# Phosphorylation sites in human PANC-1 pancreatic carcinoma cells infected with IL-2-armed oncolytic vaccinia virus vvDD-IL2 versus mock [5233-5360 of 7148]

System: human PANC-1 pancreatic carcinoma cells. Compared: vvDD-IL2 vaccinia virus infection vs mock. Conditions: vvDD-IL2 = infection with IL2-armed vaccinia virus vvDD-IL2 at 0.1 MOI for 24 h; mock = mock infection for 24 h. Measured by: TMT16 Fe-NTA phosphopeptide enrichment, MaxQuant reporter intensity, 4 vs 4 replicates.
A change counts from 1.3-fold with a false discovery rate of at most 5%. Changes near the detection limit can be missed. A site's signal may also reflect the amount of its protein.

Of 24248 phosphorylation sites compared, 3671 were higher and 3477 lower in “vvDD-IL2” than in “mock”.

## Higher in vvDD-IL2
Coatomer subunit delta (ARCN1 S195) [P48444]: 1.5-fold, 4/4 agree, q=0.002; Zinc finger CCCH domain-containing protein 13 (ZC3H13 S209) [Q5T200]: 1.5-fold, 4/4 agree, q=0.006; Stress-70 protein, mitochondrial (HSPA9 S665) [P38646]: 1.5-fold, 4/4 agree, q=0.02; PDZ domain-containing protein GIPC1 (GIPC1 S247) [O14908]: 1.5-fold, 4/4 agree, q=0.001; Protein AHNAK2 (AHNAK2 S1913) [Q8IVF2]: 1.5-fold, 4/4 agree, q=0.007; Zinc finger protein 780A (ZNF780A S89) [O75290]: 1.5-fold, 4/4 agree, q=0.001; Calcium/calmodulin-dependent protein kinase type II subunit delta (CAMK2D S472) [Q13557]: 1.5-fold, 4/4 agree, q=0.002; Sodium/hydrogen exchanger 1 (SLC9A1 S726) [P19634]: 1.5-fold, 4/4 agree, q=0.004; Eukaryotic translation initiation factor 4B (EIF4B T500) [P23588]: 1.5-fold, 4/4 agree, q=0.009; Ubiquitin carboxyl-terminal hydrolase 42 (USP42 S1170) [Q9H9J4]: 1.5-fold, 4/4 agree, q=0.01; Solute carrier family 35 member F3 (SLC35F3 S405) [Q8IY50]: 1.5-fold, 4/4 agree, q=0.002; Serine/arginine-rich splicing factor 6 (SRSF6 S118) [Q13247]: 1.5-fold, 4/4 agree, q=0.002; Zinc finger protein 280C (ZNF280C S80) [Q8ND82]: 1.5-fold, 4/4 agree, q=0.0005; Dual E2 ubiquitin-conjugating enzyme/E3 ubiquitin-protein ligase BIRC6 (BIRC6 S3744) [Q9NR09]: 1.5-fold, 4/4 agree, q=0.005; Sister chromatid cohesion protein PDS5 homolog B (PDS5B S1176) [Q9NTI5]: 1.5-fold, 4/4 agree, q=0.001; General transcription factor IIF subunit 1 (GTF2F1 S449) [P35269]: 1.5-fold, 4/4 agree, q=0.01; Zinc finger MYM-type protein 2 (ZMYM2 S305) [Q9UBW7]: 1.5-fold, 4/4 agree, q=0.001; Synergin gamma (SYNRG T1100) [Q9UMZ2]: 1.5-fold, 4/4 agree, q=0.003; Mitochondrial fission factor (MFF T138) [Q9GZY8]: 1.5-fold, 4/4 agree, q=0.002; Protein LYRIC (MTDH S357) [Q86UE4]: 1.5-fold, 4/4 agree, q=0.001; Importin subunit alpha-4 (KPNA3 S6) [O00505]: 1.5-fold, 4/4 agree, q=0.004.
Bridge-like lipid transfer protein family member 1 (BLTP1 T3996) [Q2LD37]: 1.5-fold, 4/4 agree, q=0.03; Zinc finger MYM-type protein 4 (ZMYM4 S1071) [Q5VZL5]: 1.5-fold, 4/4 agree, q=0.002; NHS-like protein 3 (NHSL3 S341) [Q9P206]: 1.5-fold, 4/4 agree, q=0.001; Zinc finger SWIM domain-containing protein 8 (ZSWIM8 S567) [A7E2V4]: 1.5-fold, 4/4 agree, q=0.01; Sorbin and SH3 domain-containing protein 1 (SORBS1 S556) [Q9BX66]: 1.5-fold, 4/4 agree, q=0.007; Nuclear envelope pore membrane protein POM 121C (POM121C S355) [A8CG34]: 1.5-fold, 4/4 agree, q=0.01; Neurofibromin (NF1 S657) [P21359]: 1.5-fold, 4/4 agree, q=0.002; Histone-lysine N-methyltransferase 2A (KMT2A S3659) [Q03164]: 1.5-fold, 4/4 agree, q=0.003; Aprataxin (APTX S137) [Q7Z2E3]: 1.5-fold, 4/4 agree, q=0.009; Phosphatidylinositol 4,5-bisphosphate 3-kinase catalytic subunit delta isoform (PIK3CD S1039) [O00329]: 1.5-fold, 4/4 agree, q=0.02; Sequestosome-1 (SQSTM1 S361) [Q13501]: 1.5-fold, 4/4 agree, q=0.0006; La-related protein 7 (LARP7 S300) [Q4G0J3]: 1.5-fold, 4/4 agree, q=0.02; DNA replication licensing factor MCM3 (MCM3 S728) [P25205]: 1.5-fold, 4/4 agree, q=0.01; SAFB-like transcription modulator (SLTM S789) [Q9NWH9]: 1.5-fold, 4/4 agree, q=0.003; Bridge-like lipid transfer protein family member 3B (BLTP3B S1081) [A0JNW5]: 1.5-fold, 4/4 agree, q=0.007; Intersectin-1 (ITSN1 S624) [Q15811]: 1.5-fold, 4/4 agree, q=0.002; DNA (cytosine-5)-methyltransferase 1 (DNMT1 S143) [P26358]: 1.5-fold, 4/4 agree, q=0.01; Signal-induced proliferation-associated 1-like protein 3 (SIPA1L3 T1418) [O60292]: 1.5-fold, 4/4 agree, q=0.002; Scaffold attachment factor B1 (SAFB S375) [Q15424]: 1.5-fold, 4/4 agree, q=0.008; CASP8-associated protein 2 (CASP8AP2 S168) [Q9UKL3]: 1.5-fold, 4/4 agree, q=0.007; Pyruvate dehydrogenase E1 component subunit alpha, somatic form, mitochondrial (PDHA1 S232) [P08559]: 1.5-fold, 4/4 agree, q=0.02.
Thyroid hormone receptor-associated protein 3 (THRAP3 Y54) [Q9Y2W1]: 1.5-fold, 4/4 agree, q=0.03; Squamous cell carcinoma antigen recognized by T-cells 3 (SART3 S650) [Q15020]: 1.5-fold, 4/4 agree, q=0.006; Serine/arginine repetitive matrix protein 1 (SRRM1 S240) [Q8IYB3]: 1.5-fold, 4/4 agree, q=0.0005; Transcription factor SPT20 homolog (SUPT20H S492) [Q8NEM7]: 1.5-fold, 4/4 agree, q=0.007; TRAF2 and NCK-interacting protein kinase (TNIK S526) [Q9UKE5]: 1.5-fold, 4/4 agree, q=0.03; Tumor protein D54 (TPD52L2 S19) [O43399]: 1.5-fold, 4/4 agree, q=0.002; Phospholipid phosphatase 3 (PLPP3 S297) [O14495]: 1.5-fold, 4/4 agree, q=0.01; YTH domain-containing protein 1 (YTHDC1 S120) [Q96MU7]: 1.5-fold, 4/4 agree, q=0.006; Talin-1 (TLN1 S2338) [Q9Y490]: 1.5-fold, 4/4 agree, q=0.002; DNA replication licensing factor MCM3 (MCM3 S704) [P25205]: 1.5-fold, 4/4 agree, q=0.0002; Neuroblast differentiation-associated protein AHNAK (AHNAK T551) [Q09666]: 1.5-fold, 4/4 agree, q=0.009; Serine/threonine-protein kinase PRP4 homolog (PRP4K S368) [Q13523]: 1.5-fold, 4/4 agree, q=0.02; Mitochondrial import receptor subunit TOM22 homolog (TOMM22 S128) [Q9NS69]: 1.5-fold, 4/4 agree, q=0.002; Phosphatase and actin regulator 4 (PHACTR4 S427) [Q8IZ21]: 1.5-fold, 4/4 agree, q=0.02; Biorientation of chromosomes in cell division protein 1-like 1 (BOD1L1 S2963) [Q8NFC6]: 1.5-fold, 4/4 agree, q=0.01; Trinucleotide repeat-containing gene 6A protein (TNRC6A S1212) [Q8NDV7]: 1.5-fold, 4/4 agree, q=0.002; Coiled-coil domain-containing protein 167 (CCDC167 S48) [Q9P0B6]: 1.5-fold, 4/4 agree, q=0.03; Transmembrane protein 87B (TMEM87B S496) [Q96K49]: 1.5-fold, 4/4 agree, q=0.003; RNA-binding protein FXR2 (FXR2 S480) [P51116]: 1.5-fold, 4/4 agree, q=0.002; Transcription factor TFIIIB component B'' homolog (BDP1 S1524) [A6H8Y1]: 1.5-fold, 4/4 agree, q=0.004; SWI/SNF-related matrix-associated actin-dependent regulator of chromatin subfamily D member 2 (SMARCD2 T217) [Q92925]: 1.5-fold, 4/4 agree, q=0.02.
PHD finger protein 3 (PHF3 S680) [Q92576]: 1.5-fold, 4/4 agree, q=0.005.

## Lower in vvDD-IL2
Protein IWS1 homolog (IWS1 S54) [Q96ST2]: 1.4-fold, 4/4 agree, q=0.02; A-kinase anchor protein 8-like (AKAP8L S326) [Q9ULX6]: 1.4-fold, 4/4 agree, q=0.03; PTB domain-containing engulfment adapter protein 1 (GULP1 T16) [Q9UBP9]: 1.4-fold, 4/4 agree, q=0.002; Transcription elongation factor SPT5 (SUPT5H S36) [O00267]: 1.4-fold, 4/4 agree, q=0.03; Microtubule-associated protein 1A (MAP1A S1654) [P78559]: 1.4-fold, 4/4 agree, q=0.04; Rapamycin-insensitive companion of mTOR (RICTOR S1388) [Q6R327]: 1.4-fold, 4/4 agree, q=0.006; Microtubule-associated protein 2 (MAP2 S1155) [P11137]: 1.4-fold, 4/4 agree, q=0.05; Ubiquitin-associated protein 2-like (UBAP2L S477) [Q14157]: 1.4-fold, 4/4 agree, q=0.004; CTTNBP2 N-terminal-like protein (CTTNBP2NL S549) [Q9P2B4]: 1.4-fold, 4/4 agree, q=0.04; Torsin-1A-interacting protein 2 (TOR1AIP2 S120) [Q8NFQ8]: 1.4-fold, 4/4 agree, q=0.002; 182 kDa tankyrase-1-binding protein (TNKS1BP1 S1138) [Q9C0C2]: 1.4-fold, 4/4 agree, q=0.01; RING finger protein 214 (RNF214 S40) [Q8ND24]: 1.4-fold, 4/4 agree, q=0.005.
Jupiter microtubule associated homolog 2 (JPT2 S132) [Q9H910]: 1.4-fold, 4/4 agree, q=0.02; Tubby-related protein 4 (TULP4 S577) [Q9NRJ4]: 1.4-fold, 4/4 agree, q=0.0009; Telomere-associated protein RIF1 (RIF1 S1454) [Q5UIP0]: 1.4-fold, 4/4 agree, q=0.002; Serine/arginine repetitive matrix protein 2 (SRRM2 S1654) [Q9UQ35]: 1.4-fold, 4/4 agree, q=0.004; Nuclear factor 1 (NFIB S312) [O00712]: 1.4-fold, 4/4 agree, q=0.01; Uncharacterized protein KIAA0930 (KIAA0930 S304) [Q6ICG6]: 1.4-fold, 4/4 agree, q=0.04; X-ray repair cross-complementing protein 6 (XRCC6 S27) [P12956]: 1.4-fold, 4/4 agree, q=0.01; IQ domain-containing protein E (IQCE S42) [Q6IPM2]: 1.4-fold, 4/4 agree, q=0.02; Melanoma inhibitory activity protein 2 (MIA2 S1144) [Q96PC5]: 1.4-fold, 4/4 agree, q=0.02; Plakophilin-2 (PKP2 S82) [Q99959]: 1.4-fold, 4/4 agree, q=0.02; Prelamin-A/C (LMNA T19) [P02545]: 1.4-fold, 4/4 agree, q=0.001; CLIP-associating protein 1 (CLASP1 S594) [Q7Z460]: 1.4-fold, 4/4 agree, q=0.04.
Protein Smaug homolog 2 (SAMD4B S607) [Q5PRF9]: 1.4-fold, 4/4 agree, q=0.05; G-protein coupled receptor 39 (GPR39 S421) [O43194]: 1.4-fold, 4/4 agree, q=0.008; Partner and localizer of BRCA2 (PALB2 S489) [Q86YC2]: 1.4-fold, 4/4 agree, q=0.0008; Myb-binding protein 1A (MYBBP1A T1196) [Q9BQG0]: 1.4-fold, 4/4 agree, q=0.004; Protein phosphatase 1H (PPM1H S123) [Q9ULR3]: 1.4-fold, 4/4 agree, q=0.003; Origin recognition complex subunit 1 (ORC1 S374) [Q13415]: 1.4-fold, 4/4 agree, q=0.02; G-protein-signaling modulator 1 (GPSM1 S492) [Q86YR5]: 1.4-fold, 4/4 agree, q=0.02; Splicing factor 3B subunit 2 (SF3B2 S861) [Q13435]: 1.4-fold, 4/4 agree, q=0.003; Heterogeneous nuclear ribonucleoprotein L (HNRNPL T487) [P14866]: 1.4-fold, 4/4 agree, q=0.004; FERM domain-containing protein 6 (FRMD6 S542) [Q96NE9]: 1.4-fold, 4/4 agree, q=0.01; Wee1-like protein kinase (WEE1 S139) [P30291]: 1.4-fold, 4/4 agree, q=0.03; Protein PRRC2A (PRRC2A S1147) [P48634]: 1.4-fold, 4/4 agree, q=0.0007.
Protein FAM117B (FAM117B S192) [Q6P1L5]: 1.4-fold, 4/4 agree, q=0.004; Adenylyl cyclase-associated protein 2 (CAP2 S301) [P40123]: 1.4-fold, 4/4 agree, q=0.04; Leucine-rich repeat flightless-interacting protein 2 (LRRFIP2 T316) [Q9Y608]: 1.4-fold, 4/4 agree, q=0.03; G patch domain-containing protein 2 (GPATCH2 S146) [Q9NW75]: 1.4-fold, 4/4 agree, q=0.009; Breast cancer metastasis-suppressor 1-like protein (BRMS1L S197) [Q5PSV4]: 1.4-fold, 4/4 agree, q=0.009; Neuroblast differentiation-associated protein AHNAK (AHNAK S3054) [Q09666]: 1.4-fold, 4/4 agree, q=0.02; Transcription cofactor vestigial-like protein 4 (VGLL4 S262) [Q14135]: 1.4-fold, 4/4 agree, q=0.02; NudC domain-containing protein 3 (NUDCD3 S355) [Q8IVD9]: 1.4-fold, 4/4 agree, q=0.02; Histone-lysine N-methyltransferase 2A (KMT2A S279) [Q03164]: 1.4-fold, 4/4 agree, q=0.001; ATPase MORC2 (MORC2 T582) [Q9Y6X9]: 1.4-fold, 4/4 agree, q=0.002; Forkhead box protein K2 (FOXK2 S170) [Q01167]: 1.4-fold, 4/4 agree, q=0.005; Small ribosomal subunit protein eS26 (RPS26 T96) [P62854]: 1.4-fold, 4/4 agree, q=0.04.
Protein CDV3 homolog (CDV3 T182) [Q9UKY7]: 1.4-fold, 4/4 agree, q=0.04; (E3-independent) E2 ubiquitin-conjugating enzyme (UBE2O S896) [Q9C0C9]: 1.4-fold, 4/4 agree, q=0.05; Holliday junction recognition protein (HJURP T482) [Q8NCD3]: 1.4-fold, 4/4 agree, q=0.002; Dedicator of cytokinesis protein 4 (DOCK4 S1700) [Q8N1I0]: 1.4-fold, 4/4 agree, q=0.01; BCL-6 corepressor (BCOR S423) [Q6W2J9]: 1.4-fold, 4/4 agree, q=0.002; Protein ELYS (AHCTF1 S1283) [Q8WYP5]: 1.4-fold, 4/4 agree, q=0.0008; Nuclear pore complex protein Nup133 (NUP133 S27) [Q8WUM0]: 1.4-fold, 4/4 agree, q=0.05; Neuroblast differentiation-associated protein AHNAK (AHNAK S539) [Q09666]: 1.4-fold, 4/4 agree, q=0.003; eIF5-mimic protein 1 (BZW2 S414) [Q9Y6E2]: 1.4-fold, 4/4 agree, q=0.006; SMC5-SMC6 complex localization factor protein 2 (SLF2 S68) [Q8IX21]: 1.4-fold, 4/4 agree, q=0.002; Nascent polypeptide-associated complex subunit alpha, muscle-specific form (NACA S802) [E9PAV3]: 1.4-fold, 4/4 agree, q=0.02; Inner centromere protein (INCENP S72) [Q9NQS7]: 1.4-fold, 4/4 agree, q=0.005.
Tudor domain-containing protein 3 (TDRD3 S409) [Q9H7E2]: 1.4-fold, 4/4 agree, q=0.007; E3 ubiquitin-protein ligase UHRF1 (UHRF1 S639) [Q96T88]: 1.4-fold, 4/4 agree, q=0.002; Mini-chromosome maintenance complex-binding protein (MCMBP T160) [Q9BTE3]: 1.4-fold, 4/4 agree, q=0.002; Nucleolar and coiled-body phosphoprotein 1 (NOLC1 S303) [Q14978]: 1.4-fold, 4/4 agree, q=0.05.